# HexCer 36:2;O2

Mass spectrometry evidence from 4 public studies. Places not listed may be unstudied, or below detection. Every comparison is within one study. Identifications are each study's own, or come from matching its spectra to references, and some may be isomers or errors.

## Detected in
22Rv1 cells (Homo sapiens); 1 study
frontal cortex (Homo sapiens); 1 study
cerebral cortex (Mus musculus); 1 study
hippocampus (Rattus norvegicus); 1 study

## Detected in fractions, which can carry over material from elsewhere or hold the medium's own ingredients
frontal cortex, extracellular vesicles (Homo sapiens); 1 study